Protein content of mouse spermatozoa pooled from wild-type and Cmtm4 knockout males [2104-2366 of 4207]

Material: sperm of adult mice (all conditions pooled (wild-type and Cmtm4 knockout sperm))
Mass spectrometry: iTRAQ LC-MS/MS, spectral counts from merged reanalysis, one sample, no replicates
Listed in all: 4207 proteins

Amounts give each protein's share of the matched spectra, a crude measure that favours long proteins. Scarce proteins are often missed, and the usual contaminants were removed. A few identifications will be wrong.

Sypl1 (Synaptophysin-like protein 1) [O09117]: 81 ppm; Chmp4b (Charged multivesicular body protein 4b) [Q9D8B3]: 81 ppm; Dnah7a (Dynein axonemal heavy chain 7) [E9Q0T8]: 81 ppm; Q91V76 (Ester hydrolase C11orf54 homolog): 81 ppm; Entpd6 (Ectonucleoside triphosphate diphosphohydrolase 6) [Q3U0P5]: 81 ppm; Lpcat3 (Lysophospholipid acyltransferase 5) [Q91V01]: 81 ppm; Mug1 (Murinoglobulin-1) [P28665]: 81 ppm; Fdft1 (Squalene synthase) [P53798]: 81 ppm; Tmpo (Lamina-associated polypeptide 2, isoforms beta/delta/epsilon/gamma) [Q61029]: 81 ppm; Tmem177 (Transmembrane protein 177) [Q8BPE4]: 81 ppm; Tmtc3 (Protein O-mannosyl-transferase TMTC3) [Q8BRH0]: 81 ppm; Rmdn2 (Regulator of microtubule dynamics protein 2) [Q8BSE0]: 81 ppm; Fahd1 (Oxaloacetate tautomerase FAHD1, mitochondrial) [Q8R0F8]: 81 ppm; Spr (Sepiapterin reductase) [Q64105]: 81 ppm; Rras2 (Ras-related protein R-Ras2) [P62071]: 81 ppm; Drc3 (Dynein regulatory complex subunit 3) [Q9D5E4]: 81 ppm; Iqub (IQ motif and ubiquitin-like domain-containing protein) [Q8CDK3]: 81 ppm; Pacsin3 (Protein kinase C and casein kinase II substrate protein 3) [Q99JB8]: 81 ppm; Chit1 (Chitotriosidase-1) [Q9D7Q1]: 81 ppm; Ahsa1 (Activator of 90 kDa heat shock protein ATPase homolog 1) [Q8BK64]: 81 ppm; Sec24d (SEC24 homolog D, COPII coat complex component) [Q6NXL1]: 81 ppm; Tvp23b (Golgi apparatus membrane protein TVP23 homolog B) [Q9D8T4]: 81 ppm.
Cd59b (CD59B glycoprotein) [P58019]: 81 ppm; S100a6 (Protein S100-A6) [P14069]: 81 ppm; Rad23a (UV excision repair protein RAD23 homolog A) [P54726]: 81 ppm; Pnpla6 (Patatin-like phospholipase domain-containing protein 6) [Q3TRM4]: 81 ppm; Jup (Junction plakoglobin) [Q02257]: 81 ppm; Lztfl1 (Leucine zipper transcription factor-like protein 1) [Q9JHQ5]: 81 ppm; Gna13 (Guanine nucleotide-binding protein subunit alpha-13) [P27601]: 81 ppm; Gls (Glutaminase kidney isoform, mitochondrial) [D3Z7P3]: 81 ppm; Araf (Serine/threonine-protein kinase A-Raf) [P04627]: 81 ppm; Cux1 (Protein CASP) [P70403]: 81 ppm; Akap14 (A kinase (PRKA) anchor protein 14) [Q3V0I7]: 81 ppm; Bub3 (Mitotic checkpoint protein BUB3) [Q9WVA3]: 76 ppm; Zan (Zonadhesin) [O88799]: 76 ppm; Lipg (Endothelial lipase) [Q9WVG5]: 76 ppm; Sigmar1 (Sigma non-opioid intracellular receptor 1) [O55242]: 76 ppm; Armc10 (Armadillo repeat-containing protein 10) [Q9D0L7]: 76 ppm; 1700034E13Rik (RIKEN cDNA 1700034E13 gene) [Q9D2T6]: 76 ppm; Sh3gl3 (Endophilin-A3) [Q62421]: 76 ppm; Usp47 (Ubiquitin carboxyl-terminal hydrolase 47) [Q8BY87]: 76 ppm; Relch (RAB11-binding protein RELCH) [Q148V7]: 76 ppm; Alg11 (GDP-Man:Man(3)GlcNAc(2)-PP-Dol alpha-1,2-mannosyltransferase) [Q3TZM9]: 76 ppm; Nub1 (NEDD8 ultimate buster 1) [P54729]: 76 ppm.
Smpd5 (Sphingomyelin phosphodiesterase 5) [D6MZJ6]: 76 ppm; Slc25a25 (Mitochondrial adenyl nucleotide antiporter SLC25A25) [A2ASZ8]: 76 ppm; Arpc1a (Actin-related protein 2/3 complex subunit 1A) [Q9R0Q6]: 76 ppm; Mup8 (Major urinary protein 8) [E9PVW0]: 76 ppm; Ak4 (Adenylate kinase 4, mitochondrial) [Q9WUR9]: 76 ppm; Copz1 (Coatomer subunit zeta-1) [P61924]: 76 ppm; Catsper3 (Cation channel sperm-associated protein 3) [Q80W99]: 76 ppm; Fam78a (Protein FAM78A) [Q8C552]: 76 ppm; Spink10 (Serine protease inhibitor Kazal-type 10) [Q8CAC8]: 76 ppm; Agpat2 (1-acyl-sn-glycerol-3-phosphate acyltransferase beta) [Q8K3K7]: 76 ppm; Nme3 (Nucleoside diphosphate kinase 3) [Q9WV85]: 76 ppm; Tmx2 (Thioredoxin-related transmembrane protein 2) [Q9D710]: 76 ppm; Iscu (Iron-sulfur cluster assembly enzyme ISCU) [Q9D7P6]: 76 ppm; Bola1 (BolA-like protein 1) [Q9D8S9]: 76 ppm; Slc26a8 (Testis anion transporter 1) [Q8R0C3]: 76 ppm; Cfap157 (Cilia- and flagella-associated protein 157) [Q0VFX2]: 76 ppm; Dhrs7 (Dehydrogenase/reductase SDR family member 7) [Q9CXR1]: 76 ppm; Serpinb9 (Leukocyte elastase inhibitor) [O08797]: 76 ppm; Nudc (Nuclear migration protein nudC) [O35685]: 76 ppm; Sult1e1 (Sulfotransferase 1E1) [P49891]: 76 ppm; Adk (Adenosine kinase) [P55264]: 76 ppm; Dcaf7 (DDB1- and CUL4-associated factor 7) [P61963]: 76 ppm.
gag-pol (Putative gag-pol protein) [Q1W5W7]: 76 ppm; Asns (Asparagine synthetase [glutamine-hydrolyzing]) [Q61024]: 76 ppm; Ddx19a (ATP-dependent RNA helicase DDX19A) [Q61655]: 76 ppm; Timm8a1 (Mitochondrial import inner membrane translocase subunit Tim8 A) [Q9WVA2]: 76 ppm; Ralb (Ras-related protein Ral-B) [Q9JIW9]: 76 ppm; Iqca1l (IQ and AAA domain-containing protein 1-like) [A6H690]: 76 ppm; Ppil6 (Probable inactive peptidyl-prolyl cis-trans isomerase-like 6) [Q9D6D8]: 76 ppm; Rab3gap2 (Rab3 GTPase-activating protein non-catalytic subunit) [Q8BMG7]: 76 ppm; Ddx46 (Probable ATP-dependent RNA helicase DDX46) [Q569Z5]: 76 ppm; Gmds (GDP-mannose 4,6 dehydratase) [Q8K0C9]: 76 ppm; Tbc1d15 (TBC1 domain family member 15) [Q9CXF4]: 76 ppm; Prorsd1 (Prolyl-tRNA synthetase associated domain-containing protein 1) [Q9D820]: 76 ppm; Gpd1l (Glycerol-3-phosphate dehydrogenase 1-like protein) [Q3ULJ0]: 76 ppm; Sub1 (Activated RNA polymerase II transcriptional coactivator p15) [P11031]: 76 ppm; Sting1 (Stimulator of interferon genes protein) [Q3TBT3]: 76 ppm; Mix23 (Protein MIX23) [Q8R3Q6]: 76 ppm; Bag2 (BAG family molecular chaperone regulator 2) [Q91YN9]: 76 ppm; Tor1aip1 (Torsin-1A-interacting protein 1) [Q921T2]: 76 ppm; Nenf (Neudesin) [Q9CQ45]: 76 ppm; Tmem135 (Transmembrane protein 135) [Q9CYV5]: 76 ppm; Vps28 (Vacuolar protein sorting-associated protein 28 homolog) [Q9D1C8]: 76 ppm; Nup160 (Nuclear pore complex protein Nup160) [Q9Z0W3]: 76 ppm.
Gstt4 (Glutathione S-transferase theta-4) [Q9D4P7]: 76 ppm; Ergic3 (Endoplasmic reticulum-Golgi intermediate compartment protein 3) [Q9CQE7]: 76 ppm; Gpx7 (Glutathione peroxidase 7) [Q99LJ6]: 76 ppm; Tssk6 (Testis-specific serine/threonine-protein kinase 6) [Q925K9]: 76 ppm; Coq9 (Ubiquinone biosynthesis protein COQ9, mitochondrial) [Q8K1Z0]: 76 ppm; Coro2a (Coronin-2A) [Q8C0P5]: 76 ppm; Tmem260 (Protein O-mannosyl-transferase TMEM260) [Q8BMD6]: 76 ppm; Dcakd (Dephospho-CoA kinase domain-containing protein) [Q8BHC4]: 76 ppm; Cdc37 (Hsp90 co-chaperone Cdc37) [Q61081]: 76 ppm; Stard6 (StAR-related lipid transfer protein 6) [P59096]: 76 ppm; H1-0 (Histone H1.0) [P10922]: 76 ppm; H2az1 (Histone H2A.Z) [P0C0S6]: 76 ppm; Atp5mj (ATP synthase F(0) complex subunit j, mitochondrial) [P56379]: 76 ppm; Spcs1 (Signal peptidase complex subunit 1) [Q9D958]: 76 ppm; Eif2s2 (Eukaryotic translation initiation factor 2 subunit 2) [Q99L45]: 76 ppm; Stk33 (Serine/threonine-protein kinase 33) [Q924X7]: 76 ppm; Slc37a4 (Solute carrier family 37 (glucose-6-phosphate transporter), member 4) [A0A1L1SUI3]: 76 ppm; Garin2 (Golgi-associated RAB2 interactor protein 2) [D3YV92]: 76 ppm; Qrich2 (Glutamine-rich protein 2) [Q3V2A7]: 76 ppm; Gvin1 (Interferon-induced very large GTPase 1) [Q80SU7]: 76 ppm; Cyp20a1 (Cytochrome P450 20A1) [Q8BKE6]: 76 ppm; Tbc1d8 (TBC1 domain family member 8) [Q9Z1A9]: 76 ppm.
Fam136a (Protein FAM136A) [Q9CR98]: 76 ppm; Lars2 (Probable leucine--tRNA ligase, mitochondrial) [Q8VDC0]: 76 ppm; Lrrc57 (Leucine-rich repeat-containing protein 57) [Q9D1G5]: 76 ppm; Synj2bp (Synaptojanin-2-binding protein) [Q9D6K5]: 76 ppm; Tmx4 (Thioredoxin-related transmembrane protein 4) [Q8C0L0]: 76 ppm; Slc16a1 (Monocarboxylate transporter 1) [P53986]: 76 ppm; Eml2 (Echinoderm microtubule-associated protein-like 2) [Q7TNG5]: 76 ppm; Ehd4 (EH domain-containing protein 4) [Q9EQP2]: 71 ppm; Col1a1 (Collagen alpha-1(I) chain) [P11087]: 71 ppm; Ier3ip1 (Immediate early response 3-interacting protein 1) [Q9CR20]: 71 ppm; Ormdl3 (ORM1-like protein 3) [Q9CPZ6]: 71 ppm; Aarsd1 (Alanyl-tRNA editing protein Aarsd1) [Q3THG9]: 71 ppm; Lrrc47 (Leucine-rich repeat-containing protein 47) [Q505F5]: 71 ppm; Itgb2 (Integrin beta-2) [P11835]: 71 ppm; Rars2 (Probable arginine--tRNA ligase, mitochondrial) [Q3U186]: 71 ppm; Cpsf1 (Cleavage and polyadenylation specificity factor subunit 1) [Q9EPU4]: 71 ppm; Ddx6 (Probable ATP-dependent RNA helicase DDX6) [P54823]: 71 ppm; Msn (Moesin) [P26041]: 71 ppm; Slc22a14 (Solute carrier family 22 member 14) [Q497L9]: 71 ppm; Myg1 (MYG1 exonuclease) [Q9JK81]: 71 ppm; Cog5 (Conserved oligomeric Golgi complex subunit 5) [Q8C0L8]: 71 ppm; Poglut1 (Protein O-glucosyltransferase 1) [Q8BYB9]: 71 ppm.
Slc30a1 (Proton-coupled zinc antiporter SLC30A1) [Q60738]: 71 ppm; Cybc1 (Cytochrome b-245 chaperone 1) [Q3TYS2]: 71 ppm; Purb (Transcriptional regulator protein Pur-beta) [O35295]: 71 ppm; Lrguk (Leucine-rich repeat and guanylate kinase domain-containing protein) [Q9D5S7]: 71 ppm; Galnt10 (Polypeptide N-acetylgalactosaminyltransferase 10) [Q6P9S7]: 71 ppm; Spata31d1b (Spermatogenesis associated 31 subfamily D, member 1B) [E9QA57]: 71 ppm; Rab35 (Ras-related protein Rab-35) [Q6PHN9]: 71 ppm; Slc30a9 (Proton-coupled zinc antiporter SLC30A9, mitochondrial) [Q5IRJ6]: 71 ppm; Eif3g (Eukaryotic translation initiation factor 3 subunit G) [Q9Z1D1]: 71 ppm; Sgpp1 (Sphingosine-1-phosphate phosphatase 1) [Q9JI99]: 71 ppm; Q9DAQ4 (Uncharacterized protein C2orf81 homolog): 71 ppm; Dnal4 (Dynein axonemal light chain 4) [Q9DCM4]: 71 ppm; Eif3k (Eukaryotic translation initiation factor 3 subunit K) [Q9DBZ5]: 71 ppm; Hs2st1 (Heparan sulfate 2-O-sulfotransferase 1) [Q8R3H7]: 71 ppm; Pon2 (Serum paraoxonase/arylesterase 2) [Q62086]: 71 ppm; Rpl26 (Large ribosomal subunit protein uL24) [P61255]: 71 ppm; Ctsl (Procathepsin L) [P06797]: 71 ppm; Ehd3 (EH domain-containing protein 3) [Q9QXY6]: 71 ppm; Ccdc146 (Coiled-coil domain-containing protein 146) [E9Q9F7]: 71 ppm; Atp2c1 (Calcium-transporting ATPase type 2C member 1) [Q80XR2]: 71 ppm; Washc5 (WASH complex subunit 5) [Q8C2E7]: 71 ppm; Alg1 (Chitobiosyldiphosphodolichol beta-mannosyltransferase) [Q921Q3]: 71 ppm.
Itpa (Inosine triphosphate pyrophosphatase) [Q9D892]: 71 ppm; Ap3d1 (AP-3 complex subunit delta-1) [O54774]: 71 ppm; Son (Protein SON) [Q9QX47]: 71 ppm; Fkbp3 (Peptidyl-prolyl cis-trans isomerase FKBP3) [Q62446]: 71 ppm; Gpld1 (Phosphatidylinositol-glycan-specific phospholipase D) [O70362]: 71 ppm; Col6a1 (Collagen alpha-1(VI) chain) [Q04857]: 71 ppm; Ttll12 (Tubulin--tyrosine ligase-like protein 12) [Q3UDE2]: 71 ppm; Spg7 (Mitochondrial inner membrane m-AAA protease component paraplegin) [Q3ULF4]: 71 ppm; U2surp (U2 snRNP-associated SURP motif-containing protein) [Q6NV83]: 71 ppm; Gps1 (COP9 signalosome complex subunit 1) [Q99LD4]: 71 ppm; Rdh14 (Retinol dehydrogenase 14) [Q9ERI6]: 71 ppm; Abcf2 (ATP-binding cassette sub-family F member 2) [Q99LE6]: 71 ppm; Babam2 (BRISC and BRCA1-A complex member 2) [Q8K3W0]: 71 ppm; Cul5 (Cullin-5) [Q9D5V5]: 71 ppm; Pak2 (Serine/threonine-protein kinase PAK 2) [Q8CIN4]: 71 ppm; Mtdh (Protein LYRIC) [Q80WJ7]: 71 ppm; Fis1 (Mitochondrial fission 1 protein) [Q9CQ92]: 71 ppm; Spata45 (Spermatogenesis-associated protein 45) [Q9CVW4]: 71 ppm; Tmem53 (Transmembrane protein 53) [Q9D0Z3]: 71 ppm; Rpl34 (Large ribosomal subunit protein eL34) [Q9D1R9]: 71 ppm; Mpdu1 (Mannose-P-dolichol utilization defect 1 protein) [Q9R0Q9]: 71 ppm; Inpp5a (Inositol polyphosphate-5-phosphatase A) [Q7TNC9]: 71 ppm.
Glt8d1 (Glycosyltransferase 8 domain-containing protein 1) [Q6NSU3]: 71 ppm; Lcn6 (LCN6 isoform beta) [G8XSM1]: 66 ppm; Dock1 (Dedicator of cytokinesis protein 1) [Q8BUR4]: 66 ppm; Cnot1 (CCR4-NOT transcription complex subunit 1) [Q6ZQ08]: 66 ppm; Cfap65 (Cilia- and flagella-associated protein 65) [Q3V0B4]: 66 ppm; Axdnd1 (Axonemal dynein light chain domain-containing protein 1) [Q3UZ57]: 66 ppm; Cfap46 (Cilia and flagella associated protein 46) [E9Q2C0]: 66 ppm; Ap1m1 (AP-1 complex subunit mu-1) [P35585]: 66 ppm; Eea1 (Early endosome antigen 1) [Q8BL66]: 66 ppm; Metap2 (Methionine aminopeptidase 2) [O08663]: 66 ppm; Slc7a5 (Large neutral amino acids transporter small subunit 1) [Q9Z127]: 66 ppm; Ces1c (Carboxylesterase 1C) [P23953]: 66 ppm; Rab5a (Ras-related protein Rab-5A) [Q9CQD1]: 66 ppm; Spmip1 (Protein SPMIP1) [B9EJX3]: 66 ppm; Slc1a5 (Neutral amino acid transporter B(0)) [P51912]: 66 ppm; Col1a2 (Collagen alpha-2(I) chain) [Q01149]: 66 ppm; Brk1 (Protein BRICK1) [Q91VR8]: 66 ppm; Slc33a1 (Acetyl-coenzyme A transporter 1) [Q99J27]: 66 ppm; Pacsin2 (Protein kinase C and casein kinase substrate in neurons protein 2) [Q9WVE8]: 66 ppm; Rexo2 (Oligoribonuclease, mitochondrial) [Q9D8S4]: 66 ppm; Idi1 (Isopentenyl-diphosphate Delta-isomerase 1) [P58044]: 66 ppm; Cacybp (Calcyclin-binding protein) [Q9CXW3]: 66 ppm.
Mat2b (Methionine adenosyltransferase 2 subunit beta) [Q99LB6]: 66 ppm; Adi1 (Acireductone dioxygenase) [Q99JT9]: 66 ppm; Stx5 (Syntaxin-5) [Q8K1E0]: 66 ppm; Ndufv3 (NADH dehydrogenase [ubiquinone] flavoprotein 3, mitochondrial) [Q8BK30]: 66 ppm; Cfap119 (Cilia- and flagella-associated protein 119) [Q6NZQ0]: 66 ppm; Nras (GTPase NRas) [P08556]: 66 ppm; Cyb5d1 (Cytochrome b5 domain-containing protein 1) [Q5NCY3]: 66 ppm; Pate7 (Prostate and testis expressed 7) [E9Q4V7]: 66 ppm; Ptpn1 (Tyrosine-protein phosphatase non-receptor type 1) [P35821]: 66 ppm; Tsbp1 (Testis specific basic protein) [Q3V0M8]: 66 ppm; Cab39 (Calcium-binding protein 39) [Q06138]: 66 ppm; Spink8 (Serine protease inhibitor Kazal-type 8) [Q09TK9]: 66 ppm; Abracl (Costars family protein ABRACL) [Q4KML4]: 66 ppm; Efcab10 (EF-hand calcium-binding domain-containing protein 10) [Q9D581]: 66 ppm; Kyat3 (Kynurenine--oxoglutarate transaminase 3) [Q71RI9]: 66 ppm; 1700071K01Rik (Prohibitin) [Q3V2K0]: 66 ppm; Lamc1 (Laminin subunit gamma-1) [P02468]: 66 ppm; Ptpn11 (Tyrosine-protein phosphatase non-receptor type 11) [P35235]: 66 ppm; Trappc9 (Trafficking protein particle complex subunit 9) [Q3U0M1]: 66 ppm; Snrpe (Small nuclear ribonucleoprotein E) [P62305]: 66 ppm; Samhd1 (Deoxynucleoside triphosphate triphosphohydrolase SAMHD1) [Q60710]: 66 ppm; Mrc1 (Macrophage mannose receptor 1) [Q61830]: 66 ppm.
Galnt7 (N-acetylgalactosaminyltransferase 7) [Q80VA0]: 66 ppm; Abcf3 (ATP-binding cassette sub-family F member 3) [Q8K268]: 66 ppm; Pex14 (Peroxisomal membrane protein PEX14) [Q9R0A0]: 66 ppm; Aacs (Acetoacetyl-CoA synthetase) [Q9D2R0]: 66 ppm; Mrps30 (Large ribosomal subunit protein mL65) [Q9D0G0]: 66 ppm; Rpl36a (Large ribosomal subunit protein eL42) [P83882]: 66 ppm; Dynlt1 (Dynein light chain Tctex-type 1) [P51807]: 66 ppm; Cog6 (Conserved oligomeric Golgi complex subunit 6) [Q8R3I3]: 66 ppm; Cr1l (Complement component receptor 1-like protein) [Q64735]: 66 ppm; Cib1 (Calcium and integrin-binding protein 1) [Q9Z0F4]: 66 ppm; Nfu1 (NFU1 iron-sulfur cluster scaffold homolog, mitochondrial) [Q9QZ23]: 66 ppm; Tor1b (Torsin-1B) [Q9ER41]: 66 ppm; Mdp1 (Magnesium-dependent phosphatase 1) [Q9D967]: 66 ppm; Gpx8 (Probable glutathione peroxidase 8) [Q9D7B7]: 66 ppm; Acy1 (Aminoacylase-1) [Q99JW2]: 66 ppm; Tmem30a (Cell cycle control protein 50A) [Q8VEK0]: 66 ppm; Bcl2l15 (Bcl-2-like protein 15) [Q08ED0]: 66 ppm; Cdiptos (CDIP transferase, opposite strand) [A0A1D5RM53]: 66 ppm; Galnt3 (Polypeptide N-acetylgalactosaminyltransferase 3) [P70419]: 66 ppm; Dync1i2 (Cytoplasmic dynein 1 intermediate chain 2) [O88487]: 66 ppm; Get3 (ATPase GET3) [O54984]: 66 ppm; Arfip1 (Arfaptin-1) [G5E8V9]: 66 ppm.
Tcp10c (T-complex protein 10c) [E9Q046]: 66 ppm; Myl12a (Myosin, light chain 12A, regulatory, non-sarcomeric) [Q6ZWQ9]: 66 ppm; Rpl35 (Large ribosomal subunit protein uL29) [Q6ZWV7]: 66 ppm; Atxn3 (Ataxin-3) [Q9CVD2]: 66 ppm; Lrrc18 (Leucine-rich repeat-containing protein 18) [Q9CQ07]: 66 ppm; Slc25a29 (Mitochondrial basic amino acids transporter) [Q8BL03]: 66 ppm; Abcb6 (ATP-binding cassette sub-family B member 6) [Q9DC29]: 66 ppm; Irgm1 (Immunity-related GTPase family M protein 1) [Q60766]: 66 ppm; Tha1 (L-threonine aldolase) [Q6XPS7]: 66 ppm; Cfap69 (Cilia- and flagella-associated protein 69) [Q8BH53]: 66 ppm; Plcd4 (1-phosphatidylinositol 4,5-bisphosphate phosphodiesterase delta-4) [Q8K3R3]: 66 ppm; Smc3 (Structural maintenance of chromosomes protein 3) [Q9CW03]: 66 ppm; Pgm3 (Phosphoacetylglucosamine mutase) [Q9CYR6]: 66 ppm; Prpf40a (Pre-mRNA-processing factor 40 homolog A) [Q9R1C7]: 66 ppm; Igf2r (Cation-independent mannose-6-phosphate receptor) [Q07113]: 66 ppm; Rpia (Ribose-5-phosphate isomerase) [P47968]: 66 ppm; NG8 (Uncharacterized protein NG8) [O70357]: 66 ppm; Cd81 (CD81 antigen) [P35762]: 66 ppm; Eif4e (Eukaryotic translation initiation factor 4E) [P63073]: 66 ppm; Emc6 (ER membrane protein complex subunit 6) [Q9CQW0]: 66 ppm; Tmem89 (Transmembrane protein 89) [Q9DA04]: 66 ppm.